## NVIE_028610 (Methylmalonyl-CoA epimerase), Nitrososphaera viennensis

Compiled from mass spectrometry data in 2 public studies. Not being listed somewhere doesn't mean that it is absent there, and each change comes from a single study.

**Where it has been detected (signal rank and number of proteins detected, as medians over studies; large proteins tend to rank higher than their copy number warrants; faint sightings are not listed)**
- cultured cells  no. 110 of 1100 (2 studies, 62 to 150)

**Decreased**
- 0.1 mM vs 2 mM inorganic carbon, with catalase [Nitrososphaera viennensis strain EN76 cultures]: 2.5× (n=9)
- 0 mM vs 0.25 mM inorganic carbon, with pyruvate [Nitrososphaera viennensis strain EN76 cultures]: 2.8× (n=5)
- 0.1 mM vs 0.25 mM inorganic carbon, with pyruvate [Nitrososphaera viennensis strain EN76 cultures]: 1.7× (n=5)